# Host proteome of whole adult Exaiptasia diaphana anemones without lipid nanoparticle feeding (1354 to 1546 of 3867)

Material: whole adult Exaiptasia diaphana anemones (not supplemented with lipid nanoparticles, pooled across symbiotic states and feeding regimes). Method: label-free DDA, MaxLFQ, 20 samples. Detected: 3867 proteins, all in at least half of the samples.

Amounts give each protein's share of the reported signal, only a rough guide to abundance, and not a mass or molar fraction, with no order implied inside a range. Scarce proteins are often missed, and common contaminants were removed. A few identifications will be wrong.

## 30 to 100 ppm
hypothetical protein AC249_AIPGENE21993, partial (KXJ04597.1); Cubilin, partial (KXJ04682.1); 60S ribosomal protein L19, partial (KXJ04961.1); Pancreatic triacylglycerol lipase (KXJ06654.1); Toxin CrTX-A (KXJ06889.1); Universal stress protein A-like protein (KXJ07042.1); Short-chain collagen C4 (KXJ07955.1); Alpha-parvin (KXJ08271.1); Growth factor receptor-bound protein 2 (KXJ08555.1); hypothetical protein AC249_AIPGENE5284 (KXJ08571.1); 26S proteasome non-ATPase regulatory subunit 2 (KXJ08691.1); Persulfide dioxygenase ETHE1, mitochondrial (KXJ09075.1); Golgi-associated plant pathogenesis-related protein 1 (KXJ09479.1); APOBEC1 complementation factor (KXJ09685.1); Carboxypeptidase D (KXJ10202.1); Cytochrome c oxidase subunit 7A-related protein, mitochondrial (KXJ10227.1); Activated RNA polymerase II transcriptional coactivator p15 (KXJ10327.1); Aminomethyltransferase, mitochondrial (KXJ10564.1); Receptor-type tyrosine-protein phosphatase delta (KXJ10671.1).
Zinc-binding alcohol dehydrogenase domain-containing protein 2 (KXJ10808.1); Peptidase M20 domain-containing protein 2 (KXJ10835.1); Beta-1-syntrophin (KXJ10853.1); Alkyldihydroxyacetonephosphate synthase, peroxisomal (KXJ10967.1); Glutathione S-transferase P (KXJ11024.1); Hypoxanthine-guanine phosphoribosyltransferase (KXJ11146.1); Thrombospondin-1 (KXJ11179.1); hypothetical protein AC249_AIPGENE8035 (KXJ11392.1); Phosphonopyruvate decarboxylase (KXJ11438.1); Phosphonopyruvate decarboxylase (KXJ11440.1); UDP-glucuronosyltransferase 2A1 (KXJ11503.1); Methionine adenosyltransferase 2 subunit beta (KXJ12217.1); S-phase kinase-associated protein 1 (KXJ12397.1); Failed axon connections-like (KXJ12860.1); Otoferlin (KXJ13200.1); Tyrosinase (KXJ13362.1); Glutamine--fructose-6-phosphate aminotransferase [isomerizing] 1 (KXJ13539.1); Rab GDP dissociation inhibitor beta (KXJ13561.1); Collagen alpha-1(XII) chain (KXJ13689.1).
Arachidonate 12-lipoxygenase, 12R-type (KXJ14209.1); Marginal zone B- and B1-cell-specific protein (KXJ14260.1); Retinal rod rhodopsin-sensitive cGMP 3',5'-cyclic phosphodiesterase subunit delta (KXJ14293.1); Spermidine synthase (KXJ14300.1); Leucine--tRNA ligase, cytoplasmic (KXJ14348.1); Pyrroline-5-carboxylate reductase 3 (KXJ14396.1); 4-hydroxyphenylpyruvate dioxygenase (KXJ14765.1); 2-oxoglutarate and iron-dependent oxygenase domain-containing protein 2 (KXJ14778.1); Glycerol-3-phosphate dehydrogenase, mitochondrial (KXJ14874.1); Protein mago nashi-like (KXJ15084.1); Proteasome subunit alpha type-2 (KXJ15304.1); hypothetical protein AC249_AIPGENE5607 (KXJ15318.1); Sushi, von Willebrand factor type A, EGF and pentraxin domain-containing protein 1 (KXJ15373.1); Hemicentin-1 (KXJ15396.1); ATPase inhibitor, mitochondrial (KXJ15572.1); Alpha-2-macroglobulin (KXJ15600.1); Golgin subfamily A member 7 (KXJ15723.1); UDP-xylose and UDP-N-acetylglucosamine transporter (KXJ15783.1); Mitogen-activated protein kinase 14 (KXJ15881.1).
Lamina-associated polypeptide 2, isoform beta (KXJ15898.1); Ras-related protein Rab-23 (KXJ15994.1); MAM and LDL-receptor class A domain-containing protein 1 (KXJ16001.1); Di-N-acetylchitobiase (KXJ16015.1); 40S ribosomal protein S15 (KXJ16102.1); Ribose-5-phosphate isomerase (KXJ16170.1); hypothetical protein AC249_AIPGENE27217 (KXJ16559.1); Cholesterol 24-hydroxylase (KXJ16569.1); CUB and peptidase domain-containing protein 1 (KXJ16590.1); Plasminogen activator inhibitor 1 RNA-binding protein (KXJ16674.1); Serine/arginine-rich splicing factor 7 (KXJ16706.1); Proteasomal ubiquitin receptor ADRM1 (KXJ16726.1); VWFA and cache domain-containing protein 1 (KXJ16802.1); Replication protein A 32 kDa subunit (KXJ16831.1); Dystroglycan (KXJ16932.1); Ribosomal protein S6 kinase alpha-2 (KXJ17060.1); Uridine 5'-monophosphate synthase (KXJ17118.1); Major vault protein (KXJ17149.1); Cullin-associated NEDD8-dissociated protein 1 (KXJ17178.1).
Neural cell adhesion molecule 2 (KXJ17209.1); Calcyclin-binding protein (KXJ17331.1); Prostaglandin reductase 2 (KXJ17419.1); Lysostaphin (KXJ17499.1); Protein transport protein Sec23A (KXJ17522.1); Nuclear pore complex protein Nup133 (KXJ17734.1); Lactoylglutathione lyase (KXJ17743.1); Serine/threonine-protein kinase MRCK alpha (KXJ17804.1); Thioredoxin-related transmembrane protein 1 (KXJ17810.1); GTP-binding protein ypt3 (KXJ17812.1); Serine/threonine-protein phosphatase 6 catalytic subunit (KXJ18055.1); hypothetical protein AC249_AIPGENE21479 (KXJ18067.1); hypothetical protein AC249_AIPGENE8525 (KXJ18105.1); hypothetical protein AC249_AIPGENE8561 (KXJ18107.1); Eukaryotic translation initiation factor 3 subunit I (KXJ18184.1); Alpha-N-acetylglucosaminidase (KXJ18437.1); 3-hydroxyisobutyryl-CoA hydrolase, mitochondrial (KXJ18578.1); Phytanoyl-CoA dioxygenase domain-containing protein 1 (KXJ18610.1); 60S ribosomal protein L5-A (KXJ18701.1).
putative 3-beta-hydroxysteroid-Delta(8),Delta(7)-isomerase (KXJ18996.1); hypothetical protein AC249_AIPGENE11769 (KXJ19122.1); Dipeptidyl peptidase 3 (KXJ19142.1); Lipoamide acyltransferase component of branched-chain alpha-keto acid dehydrogenase complex, mitochondrial (KXJ19250.1); Isocitrate dehydrogenase (KXJ19304.1); E3 ubiquitin-protein ligase RNF213 (KXJ19418.1); NACHT domain- and WD repeat-containing protein 1 (KXJ19576.1); Coatomer subunit beta' (KXJ19811.1); ATP-dependent RNA helicase DDX19A (KXJ19821.1); hypothetical protein AC249_AIPGENE24832 (KXJ19925.1); Cytochrome P450 20A1 (KXJ19990.1); Carnitine O-palmitoyltransferase 1, liver isoform (KXJ20156.1); Regulator of microtubule dynamics protein 1 (KXJ20470.1); Long-chain-fatty-acid--CoA ligase 5 (KXJ20511.1); RuvB-like 2 (KXJ20951.1); Heterogeneous nuclear ribonucleoprotein F (KXJ20999.1); Tyrosinase (KXJ21073.1); Vigilin (KXJ21265.1); hypothetical protein AC249_AIPGENE19627 (KXJ21367.1).
Protein-glutamine gamma-glutamyltransferase K (KXJ21588.1); Cytohesin-1 (KXJ21644.1); Thiamin pyrophosphokinase 1 (KXJ21828.1); GTP:AMP phosphotransferase AK3, mitochondrial (KXJ21913.1); Exocyst complex component 7 (KXJ21999.1); Purine nucleoside phosphorylase (KXJ22080.1); Casein kinase II subunit alpha (KXJ22091.1); Lamin-B receptor (KXJ22235.1); Steroid 17-alpha-hydroxylase/17,20 lyase (KXJ22356.1); Blastula protease 10 (KXJ22470.1); Alpha-protein kinase vwkA (KXJ22496.1); Prefoldin subunit 3 (KXJ22771.1); Septin-9 (KXJ22802.1); Arginine--tRNA ligase, cytoplasmic (KXJ22904.1); Counting factor 60 (KXJ22973.1); Endothelial differentiation-related factor 1 (KXJ23552.1); Proteasome subunit beta type-1-A (KXJ23559.1); Utrophin (KXJ23743.1); Metacaspase-7 (KXJ23815.1).
Polypyrimidine tract-binding protein 2 (KXJ24034.1); EGF-like repeat and discoidin I-like domain-containing protein 3 (KXJ24049.1); Testin (KXJ24144.1); Tolloid-like protein 1 (KXJ24146.1); Protein LSM14-like A (KXJ24245.1); Sushi, von Willebrand factor type A, EGF and pentraxin domain-containing protein 1 (KXJ24566.1); Protein NipSnap-like 3A (KXJ24673.1); hypothetical protein AC249_AIPGENE6793 (KXJ24896.1); Beta-arrestin-1 (KXJ24901.1); Phospholipid scramblase 2 (KXJ24994.1); Catenin delta-2 (KXJ25064.1); Cytochrome b-c1 complex subunit 6, mitochondrial (KXJ25155.1); Epididymal secretory protein E1 (KXJ25184.1); Phospholipid scramblase 3 (KXJ25207.1); Acyl-CoA dehydrogenase family member 9, mitochondrial (KXJ25440.1); Plasma membrane calcium-transporting ATPase 3 (KXJ25856.1); hypothetical protein AC249_AIPGENE3420 (KXJ26215.1); Ubiquitin-like-conjugating enzyme ATG3 (KXJ26229.1); Kynurenine formamidase (KXJ26255.1).
FERM domain-containing protein 3 (KXJ26282.1); C-type mannose receptor 2 (KXJ26320.1); Calcium/calmodulin-dependent protein kinase type II alpha chain (KXJ26352.1); Glutamate carboxypeptidase 2 (KXJ26357.1); Golgi-associated plant pathogenesis-related protein 1 (KXJ26432.1); Ras-related protein ced-10 (KXJ26623.1); Guanidinoacetate N-methyltransferase (KXJ26628.1); Protocadherin-like protein (KXJ26862.1); N-acetylgalactosamine kinase (KXJ27013.1); Sorting nexin-8 (KXJ27091.1); Sodium- and chloride-dependent GABA transporter 1 (KXJ27413.1); RNA-binding protein Musashi-like 2 (KXJ27769.1); hypothetical protein AC249_AIPGENE9065 (KXJ27782.1); Pre-mRNA-processing factor 19 (KXJ27812.1); Gamma-glutamyltranspeptidase 1 (KXJ27839.1); Eukaryotic translation initiation factor 2 subunit 1 (KXJ27906.1); Ras suppressor protein 1 (KXJ27969.1); 26S proteasome non-ATPase regulatory subunit 7 (KXJ28018.1); Mitogen-activated protein kinase kinase kinase kinase 5 (KXJ28063.1).
CBL-interacting serine/threonine-protein kinase 12 (KXJ28137.1); Eukaryotic translation initiation factor 3 subunit A (KXJ28192.1); G protein-coupled receptor kinase 5 (KXJ28654.1); Ras GTPase-activating-like protein IQGAP1 (KXJ28752.1); Peptidyl-glycine alpha-amidating monooxygenase B (KXJ28861.1); Long-chain-fatty-acid--CoA ligase ACSBG2 (KXJ28880.1); NADPH--cytochrome P450 reductase (KXJ28988.1); Nuclear transcription factor Y subunit gamma (KXJ28997.1); hypothetical protein AC249_AIPGENE27038 (KXJ29379.1); Nucleoredoxin (KXJ29402.1); KH domain-containing, RNA-binding, signal transduction-associated protein 2 (KXJ29465.1); NADH dehydrogenase [ubiquinone] iron-sulfur protein 2, mitochondrial (KXJ29678.1); Betaine--homocysteine S-methyltransferase 1 (KXJ29736.1); hypothetical protein AC249_AIPGENE20752 (KXJ29763.1); Filamin-B (KXJ29828.1); putative skeletal organic matrix protein 5 (KXJ29867.1); Regulator of chromosome condensation (KXJ29973.1); Toxin PsTX-60B (KXJ29976.1); Collagen alpha-5(VI) chain (KXJ30012.1).
Aspartoacylase (KXJ30117.1); Thioredoxin reductase 3 (KXJ30121.1); Mannose-1-phosphate guanyltransferase beta-B (KXJ30222.1).